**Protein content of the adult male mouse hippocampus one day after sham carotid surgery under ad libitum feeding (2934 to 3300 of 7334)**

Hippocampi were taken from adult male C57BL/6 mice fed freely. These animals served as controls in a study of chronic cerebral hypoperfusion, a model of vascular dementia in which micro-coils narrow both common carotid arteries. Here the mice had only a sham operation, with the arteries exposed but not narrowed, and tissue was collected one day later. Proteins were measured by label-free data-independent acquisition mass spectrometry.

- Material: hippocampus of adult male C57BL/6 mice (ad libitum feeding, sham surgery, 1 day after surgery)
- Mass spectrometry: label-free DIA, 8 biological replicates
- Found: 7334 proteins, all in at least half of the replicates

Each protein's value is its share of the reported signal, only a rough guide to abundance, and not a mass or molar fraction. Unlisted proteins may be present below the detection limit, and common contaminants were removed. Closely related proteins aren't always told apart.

- Brefeldin A-inhibited guanine nucleotide-exchange protein 1 (Arfgef1) | 38 ppm
- Carboxypeptidase M (Cpm) | 38 ppm
- Zinc finger CCCH domain-containing protein 13 (Zc3h13) | 38 ppm
- Proton-coupled zinc antiporter SLC30A1 (Slc30a1) | 38 ppm
- 2-hydroxyacyl-CoA lyase 2 (Ilvbl) | 38 ppm
- Low-density lipoprotein receptor-related protein 11 (Lrp11) | 38 ppm
- GDP-D-glucose phosphorylase 1 (Gdpgp1) | 38 ppm
- Large neutral amino acids transporter small subunit 2 (Slc7a8) | 38 ppm
- Leucine-rich repeat LGI family member 3 (Lgi3) | 38 ppm
- Mitogen-activated protein kinase kinase kinase 5 (Map3k5) | 38 ppm
- NAD-dependent protein deacylase sirtuin-5, mitochondrial (Sirt5) | 38 ppm
- Eukaryotic translation initiation factor 6 (Eif6) | 38 ppm
- Protein phosphatase PTC7 homolog (Pptc7) | 38 ppm
- Filamin-B (Flnb) | 38 ppm
- Calcipressin-1 (Rcan1) | 38 ppm
- Brain-enriched guanylate kinase-associated protein (Begain) | 37 ppm
- Solute carrier family 12 member 6 (Slc12a6) | 37 ppm
- Tudor and KH domain-containing protein (Tdrkh) | 37 ppm
- Protein phosphatase 1 regulatory subunit 12C (Ppp1r12c) | 37 ppm
- Sorting nexin-30 (Snx30) | 37 ppm
- Ragulator complex protein LAMTOR2 (Lamtor2) | 37 ppm
- SWI/SNF-related matrix-associated actin-dependent regulator of chromatin subfamily B member 1 (Smarcb1) | 37 ppm
- Dephospho-CoA kinase domain-containing protein (Dcakd) | 37 ppm
- Contactin-4 (Cntn4) | 37 ppm
- Long-chain-fatty-acid--CoA ligase 4 (Acsl4) | 37 ppm
- Nucleolysin TIAR (Tial1) | 37 ppm
- CAAX prenyl protease 1 homolog (Zmpste24) | 37 ppm
- DNA topoisomerase 2-beta (Top2b) | 37 ppm
- Proteasome inhibitor PI31 subunit (Psmf1) | 37 ppm
- G protein-activated inward rectifier potassium channel 1 (Kcnj3) | 37 ppm
- Electroneutral sodium bicarbonate exchanger 1 (Slc4a8) | 37 ppm
- Protocadherin 9 (Pcdh9) | 37 ppm
- Protein SEC13 homolog (Sec13) | 37 ppm
- Malonyl-CoA-acyl carrier protein transacylase, mitochondrial (Mcat) | 37 ppm
- Protein diaphanous homolog 1 (Diaph1) | 37 ppm
- Etoposide-induced protein 2.4 (Ei24) | 37 ppm
- Ras-related protein Ral-B (Ralb) | 37 ppm
- AT-rich interactive domain-containing protein 1B (Arid1b) | 37 ppm
- U6 snRNA-associated Sm-like protein LSm8 (Lsm8) | 37 ppm
- Monocarboxylate transporter 1 (Slc16a1) | 37 ppm
- Non-lysosomal glucosylceramidase (Gba2) | 37 ppm
- Pumilio homolog 1 (Pum1) | 37 ppm
- Polymerase delta-interacting protein 2 (Poldip2) | 37 ppm
- RNA-binding protein with serine-rich domain 1 (Rnps1) | 37 ppm
- DOMON domain-containing protein FRRS1L (Frrs1l) | 37 ppm
- BLOC-1-related complex subunit 5 (Borcs5) | 37 ppm
- Rho GTPase-activating protein 26 (Arhgap26) | 37 ppm
- Diphosphoinositol polyphosphate phosphohydrolase 3-alpha (Nudt10/Nudt11) | 37 ppm
- Probable cytosolic iron-sulfur protein assembly protein CIAO1 (Ciao1) | 37 ppm
- BRO1 domain-containing protein BROX (Brox) | 37 ppm
- Peptidyl-prolyl cis-trans isomerase FKBP5 (Fkbp5) | 37 ppm
- Corrinoid adenosyltransferase MMAB (Mmab) | 37 ppm
- Small ribosomal subunit protein uS14 (Rps29) | 37 ppm
- Raftlin-2 (Rftn2) | 37 ppm
- Rab11 family-interacting protein 2 (Rab11fip2) | 37 ppm
- BMP/retinoic acid-inducible neural-specific protein 2 (Brinp2) | 37 ppm
- Spondin-1 (Spon1) | 37 ppm
- Superkiller complex protein 3 (Skic3) | 37 ppm
- Ubiquitin carboxyl-terminal hydrolase 11 (Usp11) | 37 ppm
- Enhancer of mRNA-decapping protein 4 (Edc4) | 37 ppm
- Calcium/calmodulin-dependent protein kinase type 1 (Camk1) | 37 ppm
- Alpha-1-antitrypsin 1-5 (Serpina1e) | 37 ppm
- Sorting nexin-15 (Snx15) | 36 ppm
- Endoplasmic reticulum transmembrane helix translocase (Atp13a1) | 36 ppm
- Oligosaccharyltransferase complex subunit OSTC (Ostc) | 36 ppm
- Transmembrane p24 trafficking protein 7 (Tmed7) | 36 ppm
- WD40 repeat-containing protein SMU1 (Smu1) | 36 ppm
- Uroporphyrinogen-III synthase (Uros) | 36 ppm
- Spliceosome associated factor 3, U4/U6 recycling protein (Sart3) | 36 ppm
- Rab GTPase-binding effector protein 1 (Rabep1) | 36 ppm
- ADP-ribosylation factor-like protein 6 (Arl6) | 36 ppm
- Transcription factor HIVEP2 (Hivep2) | 36 ppm
- Caveolae-associated protein 1 (Cavin1) | 36 ppm
- SNW domain-containing protein 1 (Snw1) | 36 ppm
- Oxygen-dependent coproporphyrinogen-III oxidase, mitochondrial (Cpox) | 36 ppm
- AarF domain-containing protein kinase 1 (Adck1) | 36 ppm
- Synemin (Synm) | 36 ppm
- Small ribosomal subunit protein uS5m (Mrps5) | 36 ppm
- Protein EFR3 homolog A (Efr3a) | 36 ppm
- Golgin subfamily A member 2 (Golga2) | 36 ppm
- GDP-mannose 4,6 dehydratase (Gmds) | 36 ppm
- STAM-binding protein (Stambp) | 36 ppm
- Mediator of RNA polymerase II transcription subunit 11 (Med11) | 36 ppm
- Signal recognition particle subunit SRP54 (Srp54) | 36 ppm
- Regulator of G-protein signaling 6 (Rgs6) | 36 ppm
- Immunoglobulin superfamily member 21 (Igsf21) | 36 ppm
- Triokinase/FMN cyclase (Tkfc) | 36 ppm
- BOS complex subunit NCLN (Ncln) | 36 ppm
- Rootletin (Crocc) | 36 ppm
- Thiosulfate sulfurtransferase/rhodanese-like domain-containing protein 3 (Tstd3) | 36 ppm
- Tetraspanin-9 (Tspan9) | 36 ppm
- High affinity cAMP-specific and IBMX-insensitive 3',5'-cyclic phosphodiesterase 8B (Pde8b) | 36 ppm
- Metabotropic glutamate receptor 1 (Grm1) | 36 ppm
- Protein LSM12 (Lsm12) | 36 ppm
- Rho guanine nucleotide exchange factor 17 (Arhgef17) | 36 ppm
- Neuroligin 4-like (Nlgn4l) | 36 ppm
- Ubiquitin carboxyl-terminal hydrolase 39 (Usp39) | 36 ppm
- E3 ubiquitin-protein ligase HECTD1 (Hectd1) | 36 ppm
- MICOS complex subunit Mic27 (Apool) | 36 ppm
- ELMO domain-containing protein 1 (Elmod1) | 36 ppm
- Nuclear pore complex protein Nup98-Nup96 (Nup98) | 35 ppm
- Thymidylate kinase (Dtymk) | 35 ppm
- Clustered mitochondria protein homolog (Cluh) | 35 ppm
- Reticulophagy regulator 2 (Retreg2) | 35 ppm
- Calcium load-activated calcium channel (Tmco1) | 35 ppm
- DCC-interacting protein 13-beta (Appl2) | 35 ppm
- Kinesin heavy chain isoform 5A (Kif5a) | 35 ppm
- Galactosylgalactosylxylosylprotein 3-beta-glucuronosyltransferase 3 (B3gat3) | 35 ppm
- Nucleobindin-1 (Nucb1) | 35 ppm
- Alpha-aminoadipic semialdehyde synthase, mitochondrial (Aass) | 35 ppm
- Transmembrane protein 160 (Tmem160) | 35 ppm
- Superkiller complex protein 8 (Skic8) | 35 ppm
- Protein FAM114A2 (Fam114a2) | 35 ppm
- Protein kinase C-binding protein NELL2 (Nell2) | 35 ppm
- Calpain-1 catalytic subunit (Capn1) | 35 ppm
- Glutathione S-transferase kappa 1 (Gstk1) | 35 ppm
- Hsp70-binding protein 1 (Hspbp1) | 35 ppm
- Kinase D-interacting substrate 220 (Kidins220) | 35 ppm
- Zinc finger RNA-binding protein (Zfr) | 35 ppm
- Structural maintenance of chromosomes protein 1A (Smc1a) | 35 ppm
- Autophagy protein 5 (Atg5) | 35 ppm
- Thioredoxin-related transmembrane protein 1 (Tmx1) | 35 ppm
- NADPH:adrenodoxin oxidoreductase, mitochondrial (Fdxr) | 35 ppm
- C-Maf-inducing protein (Cmip) | 35 ppm
- Coiled-coil domain-containing protein 136 (Ccdc136) | 35 ppm
- Phosphatidylinositol 3,4,5-trisphosphate-dependent Rac exchanger 1 protein (Prex1) | 35 ppm
- Stathmin-2 (Stmn2) | 35 ppm
- TBC1 domain family member 10A (Tbc1d10a) | 35 ppm
- CTP synthase 1 (Ctps1) | 35 ppm
- Serine/threonine-protein phosphatase CPPED1 (Cpped1) | 35 ppm
- Large ribosomal subunit protein bL17m (Mrpl17) | 35 ppm
- Ubiquitin domain-containing protein UBFD1 (Ubfd1) | 35 ppm
- Tubulointerstitial nephritis antigen-like (Tinagl1) | 35 ppm
- Solute carrier family 25 member 44 (Slc25a44) | 35 ppm
- Protein sel-1 homolog 1 (Sel1l) | 35 ppm
- Bone morphogenetic protein receptor type-2 (Bmpr2) | 35 ppm
- Glutamate receptor-interacting protein 1 (Grip1) | 35 ppm
- Peptidyl-prolyl cis-trans isomerase FKBP1B (Fkbp1b) | 35 ppm
- Coiled-coil and C2 domain-containing protein 1A (Cc2d1a) | 35 ppm
- Apoptosis-inducing factor 3 (Aifm3) | 35 ppm
- Endoplasmic reticulum metallopeptidase 1 (Ermp1) | 35 ppm
- Purkinje cell protein 4-like protein 1 (Pcp4l1) | 35 ppm
- 3-oxoacyl-[acyl-carrier-protein] synthase, mitochondrial (Oxsm) | 35 ppm
- Semaphorin-7A (Sema7a) | 35 ppm
- 5'-3' exoribonuclease 2 (Xrn2) | 35 ppm
- WD repeat-containing protein 82 (Wdr82) | 35 ppm
- Ubiquitin carboxyl-terminal hydrolase 24 (Usp24) | 35 ppm
- C2 domain-containing protein 5 (C2cd5) | 35 ppm
- Arf-GAP with GTPase, ANK repeat and PH domain-containing protein 1 (Agap1) | 34 ppm
- Acidic leucine-rich nuclear phosphoprotein 32 family member B (Anp32b) | 34 ppm
- Shiftless antiviral inhibitor of ribosomal frameshifting protein homolog (Shfl) | 34 ppm
- Mitotic-spindle organizing protein 2 (Mzt2) | 34 ppm
- Poly(A) polymerase alpha (Papola) | 34 ppm
- Scaffold protein ILK (Ilk) | 34 ppm
- Threonine--tRNA ligase, mitochondrial (Tars2) | 34 ppm
- BolA-like protein 1 (Bola1) | 34 ppm
- Regulator of microtubule dynamics protein 1 (Rmdn1) | 34 ppm
- Lysophosphatidic acid phosphatase type 6 (Acp6) | 34 ppm
- Large ribosomal subunit protein mL38 (Mrpl38) | 34 ppm
- AP-1 complex subunit sigma-2 (Ap1s2) | 34 ppm
- Methionine aminopeptidase 2 (Metap2) | 34 ppm
- ATP-dependent translocase ABCB1 (Abcb1a) | 34 ppm
- Poly [ADP-ribose] polymerase 1 (Parp1) | 34 ppm
- Disabled homolog 2-interacting protein (Dab2ip) | 34 ppm
- Protein PRRC2A (Prrc2a) | 34 ppm
- Mth938 domain-containing protein (Aamdc) | 34 ppm
- Peptidyl-glycine alpha-amidating monooxygenase (Pam) | 34 ppm
- 1-acyl-sn-glycerol-3-phosphate acyltransferase epsilon (Agpat5) | 34 ppm
- Oxysterol-binding protein-related protein 6 (Osbpl6) | 34 ppm
- Zinc transporter ZIP12 (Slc39a12) | 34 ppm
- Multifunctional methyltransferase subunit TRM112-like protein (Trmt112) | 34 ppm
- Rho GTPase-activating protein 5 (Arhgap5) | 34 ppm
- Guanidinoacetate N-methyltransferase (Gamt) | 34 ppm
- Iron-sulfur cluster assembly factor IBA57, mitochondrial (Iba57) | 34 ppm
- Tuberin (Tsc2) | 34 ppm
- Oligophrenin-1 (Ophn1) | 34 ppm
- U2 snRNP-associated SURP motif-containing protein (U2surp) | 34 ppm
- Voltage-gated potassium channel KCNC3 (Kcnc3) | 34 ppm
- Phospholipid transfer protein (Pltp) | 34 ppm
- Proteasome activator complex subunit 3 (Psme3) | 34 ppm
- DCN1-like protein 1 (Dcun1d1) | 34 ppm
- Protein disulfide isomerase Creld1 (Creld1) | 34 ppm
- Prosaposin (Psap) | 34 ppm
- 1,4-alpha-glucan-branching enzyme (Gbe1) | 34 ppm
- Small ribosomal subunit protein uS9m (Mrps9) | 34 ppm
- Tensin-1 (Tns1) | 34 ppm
- Coiled-coil domain-containing protein 124 (Ccdc124) | 34 ppm
- Cytoplasmic polyadenylation element-binding protein 3 (Cpeb3) | 34 ppm
- Membrane-associated guanylate kinase, WW and PDZ domain-containing protein 1 (Magi1) | 34 ppm
- Small ribosomal subunit protein mS39 (Ptcd3) | 34 ppm
- Ras-related protein Rap-2c (Rap2c) | 34 ppm
- CD44 antigen (Cd44) | 34 ppm
- Solute carrier family 25 member 16 (Slc25a16) | 34 ppm
- Coiled-coil-helix-coiled-coil-helix domain-containing protein 2 (Chchd2) | 34 ppm
- Enoyl-CoA hydratase domain-containing protein 2, mitochondrial (Echdc2) | 34 ppm
- Ran-binding protein 3 (Ranbp3) | 34 ppm
- ERO1-like protein alpha (Ero1a) | 34 ppm
- Neogenin (Neo1) | 34 ppm
- CXXC motif containing zinc binding protein (Czib) | 34 ppm
- Transcription elongation regulator 1 (Tcerg1) | 34 ppm
- Dol-P-Glc:Glc(2)Man(9)GlcNAc(2)-PP-Dol alpha-1,2-glucosyltransferase (Alg10b) | 34 ppm
- Zinc finger FYVE domain-containing protein 1 (Zfyve1) | 34 ppm
- Trophoblast glycoprotein (Tpbg) | 34 ppm
- COMM domain-containing protein 2 (Commd2) | 34 ppm
- Type 2 phosphatidylinositol 4,5-bisphosphate 4-phosphatase (Pip4p2) | 33 ppm
- RNA-binding protein FXR2 (Fxr2) | 33 ppm
- GPI-anchor transamidase component PIGS (Pigs) | 33 ppm
- Adenylate cyclase type 8 (Adcy8) | 33 ppm
- NAD(+) hydrolase SARM1 (Sarm1) | 33 ppm
- Trafficking protein particle complex subunit 11 (Trappc11) | 33 ppm
- Heat shock 70 kDa protein 1-like (Hspa1l) | 33 ppm
- Serine/threonine-protein phosphatase 6 regulatory subunit 3 (Ppp6r3) | 33 ppm
- Glycogen [starch] synthase, muscle (Gys1) | 33 ppm
- Dynein axonemal light chain 1 (Dnal1) | 33 ppm
- Ubiquitin carboxyl-terminal hydrolase 47 (Usp47) | 33 ppm
- Solute carrier family 22 member 17 (Slc22a17) | 33 ppm
- Iron-sulfur cluster assembly 2 homolog, mitochondrial (Isca2) | 33 ppm
- FYVE, RhoGEF and PH domain-containing protein 2 (Fgd2) | 33 ppm
- Coiled-coil domain-containing protein 92 (Ccdc92) | 33 ppm
- Ectonucleoside triphosphate diphosphohydrolase 6 (Entpd6) | 33 ppm
- DnaJ heat shock protein family (Hsp40) member C13 (Dnajc13) | 33 ppm
- Erlin-1 (Erlin1) | 33 ppm
- Endoribonuclease LACTB2 (Lactb2) | 33 ppm
- Immunoglobulin superfamily member 11 (Igsf11) | 33 ppm
- WD repeat domain phosphoinositide-interacting protein 4 (Wdr45) | 33 ppm
- Sodium- and chloride-dependent glycine transporter 1 (Slc6a9) | 33 ppm
- Phosphatidylinositol 3,4,5-trisphosphate 3-phosphatase and dual-specificity protein phosphatase PTEN (Pten) | 33 ppm
- Citron Rho-interacting kinase (Cit) | 33 ppm
- Bifunctional 3'-phosphoadenosine 5'-phosphosulfate synthase 1 (Papss1) | 33 ppm
- TBC1 domain family, member 22B (Tbc1d22b) | 33 ppm
- Probable E3 ubiquitin-protein ligase HERC4 (Herc4) | 33 ppm
- Sprouty-related, EVH1 domain-containing protein 1 (Spred1) | 33 ppm
- Myosin-11 (Myh11) | 33 ppm
- Interferon regulatory factor 2-binding protein 2 (Irf2bp2) | 33 ppm
- Transmembrane protein 43 (Tmem43) | 33 ppm
- Kelch-like protein 22 (Klhl22) | 33 ppm
- Protein phosphatase 1 regulatory subunit 21 (Ppp1r21) | 33 ppm
- Anamorsin (Ciapin1) | 33 ppm
- ER membrane protein complex subunit 4 (Emc4) | 33 ppm
- Stromal cell-derived factor 2-like protein 1 (Sdf2l1) | 33 ppm
- Leucine-rich repeat-containing protein 4C (Lrrc4c) | 33 ppm
- Mitogen-activated protein kinase 9 (Mapk9) | 33 ppm
- PAT complex subunit CCDC47 (Ccdc47) | 33 ppm
- Neurosecretory protein VGF (Vgf) | 33 ppm
- Plasminogen receptor (KT) (Plgrkt) | 33 ppm
- Alpha-tocopherol transfer protein-like (Ttpal) | 33 ppm
- Vam6/Vps39-like protein (Vps39) | 33 ppm
- Melanoma-associated antigen E1 (Magee1) | 33 ppm
- Phosphatidylserine decarboxylase proenzyme, mitochondrial (Pisd) | 33 ppm
- Ferredoxin-2, mitochondrial (Fdx2) | 33 ppm
- Thrombospondin type-1 domain-containing protein 7A (Thsd7a) | 33 ppm
- Serpin H1 (Serpinh1) | 33 ppm
- Immunoglobulin-binding protein 1 (Igbp1) | 33 ppm
- PDZ and LIM domain protein 5 (Pdlim5) | 33 ppm
- Netrin receptor DCC (Dcc) | 33 ppm
- Microtubule-associated serine/threonine-protein kinase 3 (Mast3) | 32 ppm
- Transmembrane protein 178B (Tmem178b) | 32 ppm
- N-alpha-acetyltransferase 30 (Naa30) | 32 ppm
- ATP-dependent RNA helicase DDX19A (Ddx19a) | 32 ppm
- GTP-binding protein REM 2 (Rem2) | 32 ppm
- E3 ubiquitin-protein ligase listerin (Ltn1) | 32 ppm
- Serine--tRNA ligase, mitochondrial (Sars2) | 32 ppm
- Protein VAC14 homolog (Vac14) | 32 ppm
- Regulator of G-protein signaling 20 (Rgs20) | 32 ppm
- Large ribosomal subunit protein bL19m (Mrpl19) | 32 ppm
- Carnitine O-palmitoyltransferase 2, mitochondrial (Cpt2) | 32 ppm
- Phospholipase ABHD3 (Abhd3) | 32 ppm
- Tyrosine--tRNA ligase, mitochondrial (Yars2) | 32 ppm
- Disheveled-associated activator of morphogenesis 2 (Daam2) | 32 ppm
- Thyrotropin-releasing hormone-degrading ectoenzyme (Trhde) | 32 ppm
- ADP-ribosylation factor GTPase-activating protein 2 (Arfgap2) | 32 ppm
- Serine/threonine-protein kinase STK11 (Stk11) | 32 ppm
- Ras-related protein R-Ras2 (Rras2) | 32 ppm
- H/ACA ribonucleoprotein complex subunit DKC1 (Dkc1) | 32 ppm
- Dystrophia myotonica WD repeat-containing protein (Dmwd) | 32 ppm
- DNA-directed RNA polymerases I, II, and III subunit RPABC3 (Polr2h) | 32 ppm
- Diacylglycerol kinase theta (Dgkq) | 32 ppm
- Proteasome activator complex subunit 2 (Psme2) | 32 ppm
- Cell division cycle protein 23 homolog (Cdc23) | 32 ppm
- Divergent protein kinase domain 1B (Dipk1b) | 32 ppm
- Large ribosomal subunit protein uL4m (Mrpl4) | 32 ppm
- Cytosolic purine 5'-nucleotidase (Nt5c2) | 32 ppm
- Phosphatidylinositol-3-phosphate phosphatase MTMR7 (Mtmr7) | 32 ppm
- Synaptotagmin-13 (Syt13) | 32 ppm
- Netrin receptor UNC5A (Unc5a) | 32 ppm
- LysM and putative peptidoglycan-binding domain-containing protein 2 (Lysmd2) | 32 ppm
- SPRY domain-containing protein 4 (Spryd4) | 32 ppm
- Ras GTPase-activating protein 3 (Rasa3) | 32 ppm
- YTH domain-containing family protein 3 (Ythdf3) | 32 ppm
- Tetratricopeptide repeat protein 39C (Ttc39c) | 32 ppm
- Solute carrier family 7 member 14 (Slc7a14) | 32 ppm
- Protein tyrosine phosphatase type IVA 2 (Ptp4a2) | 32 ppm
- Chondroitin sulfate proteoglycan 4 (Cspg4) | 32 ppm
- ABC-type oligopeptide transporter ABCB9 (Abcb9) | 32 ppm
- Plexin-C1 (Plxnc1) | 32 ppm
- Junctional adhesion molecule B (Jam2) | 32 ppm
- Trafficking protein particle complex subunit 12 (Trappc12) | 32 ppm
- 6-phosphofructo-2-kinase/fructose-2,6-bisphosphatase 2 (Pfkfb2) | 32 ppm
- Glutamate receptor ionotropic, kainate 2 (Grik2) | 32 ppm
- Signal peptidase complex catalytic subunit SEC11C (Sec11c) | 32 ppm
- Cysteine protease ATG4B (Atg4b) | 32 ppm
- Protein adenylyltransferase SelO, mitochondrial (Selenoo) | 32 ppm
- Chitinase domain-containing protein 1 (Chid1) | 32 ppm
- F-BAR domain only protein 2 (Fcho2) | 32 ppm
- Aspartate beta-hydroxylase domain-containing protein 1 (Asphd1) | 32 ppm
- Signal recognition particle 9 kDa protein (Srp9) | 32 ppm
- Histone-arginine methyltransferase CARM1 (Carm1) | 32 ppm
- 2-oxoisovalerate dehydrogenase subunit beta, mitochondrial (Bckdhb) | 32 ppm
- Probable E3 ubiquitin-protein ligase DTX3 (Dtx3) | 32 ppm
- Protein FAM136A (Fam136a) | 32 ppm
- Methylthioribulose-1-phosphate dehydratase (Apip) | 31 ppm
- Laminin subunit alpha-1 (Lama1) | 31 ppm
- Exportin-T (Xpot) | 31 ppm
- RWD domain-containing protein 1 (Rwdd1) | 31 ppm
- Dystroglycan 1 (Dag1) | 31 ppm
- Choline-phosphate cytidylyltransferase A (Pcyt1a) | 31 ppm
- Interleukin-1 receptor accessory protein (Il1rap) | 31 ppm
- Nucleolar and coiled-body phosphoprotein 1 (Nolc1) | 31 ppm
- Plexin-D1 (Plxnd1) | 31 ppm
- RING finger protein 141 (Rnf141) | 31 ppm
- Protein arginine methyltransferase NDUFAF7, mitochondrial (Ndufaf7) | 31 ppm
- ERI1 exoribonuclease 3 (Eri3) | 31 ppm
- Voltage-dependent L-type calcium channel subunit beta-2 (Cacnb2) | 31 ppm
- Tenascin (Tnc) | 31 ppm
- Fructosamine-3-kinase (Fn3k) | 31 ppm
- Arf-GAP with SH3 domain, ANK repeat and PH domain-containing protein 2 (Asap2) | 31 ppm
- Protein Aster-B (Gramd1b) | 31 ppm
- E3 ubiquitin-protein ligase MARCHF5 (Marchf5) | 31 ppm
- Brain acid soluble protein 1 (Basp1) | 31 ppm
- Importin-11 (Ipo11) | 31 ppm
- Beta-2-syntrophin (Sntb2) | 31 ppm
- Ras GTPase-activating protein-binding protein 1 (G3bp1) | 31 ppm
- SWI/SNF-related matrix-associated actin-dependent regulator of chromatin subfamily A member 4 (Smarca4) | 31 ppm
- WD repeat-containing protein 91 (Wdr91) | 31 ppm
- Leucine zipper transcription factor-like protein 1 (Lztfl1) | 31 ppm
- Vacuolar protein sorting-associated protein 4B (Vps4b) | 31 ppm
- Neuropilin-1 (Nrp1) | 31 ppm
- Golgi-specific brefeldin A-resistance guanine nucleotide exchange factor 1 (Gbf1) | 31 ppm
- N-alpha-acetyltransferase 25, NatB auxiliary subunit (Naa25) | 31 ppm
- GPI-anchor transamidase (Pigk) | 31 ppm
- Rab proteins geranylgeranyltransferase component A 1 (Chm) | 31 ppm
- ADP-ribose glycohydrolase MACROD2 (Macrod2) | 31 ppm
- Stromal interaction molecule 2 (Stim2) | 31 ppm
- DENN domain-containing protein 5B (Dennd5b) | 31 ppm
- Mitochondrial import inner membrane translocase subunit Tim9 (Timm9) | 31 ppm
- Large ribosomal subunit protein uL2 (Rpl8) | 31 ppm
- WD repeat-containing protein 26 (Wdr26) | 31 ppm
- Glutamine--fructose-6-phosphate aminotransferase [isomerizing] 1 (Gfpt1) | 31 ppm
- Y+L amino acid transporter 2 (Slc7a6) | 31 ppm
- Leucine-rich repeat transmembrane protein FLRT3 (Flrt3) | 31 ppm
- Ecotropic viral integration site 5 like (Evi5l) | 31 ppm
- Bcl-2-like protein 1 (Bcl2l1) | 31 ppm
- Peroxisomal acyl-coenzyme A oxidase 1 (Acox1) | 31 ppm
- Citrate synthase (Csl) | 31 ppm
- Roundabout homolog 2 (Robo2) | 31 ppm
- Protein argonaute-1 (Ago1) | 31 ppm
- Vacuolar protein sorting-associated protein 26C (Vps26c) | 31 ppm
- Copper transport protein ATOX1 (Atox1) | 31 ppm
- Dipeptidyl peptidase 9 (Dpp9) | 31 ppm
- Emerin (Emd) | 31 ppm
- LRP chaperone MESD (Mesd) | 31 ppm
- RNA binding protein fox-1 homolog 3 (Rbfox3) | 31 ppm
- Vacuolar fusion protein CCZ1 homolog (Ccz1) | 31 ppm
- Ceramide synthase 1 (Cers1) | 31 ppm
- N-chimaerin (Chn1) | 31 ppm
- Unconventional myosin-Ib (Myo1b) | 31 ppm
- SH3 domain-binding protein 1 (Sh3bp1) | 31 ppm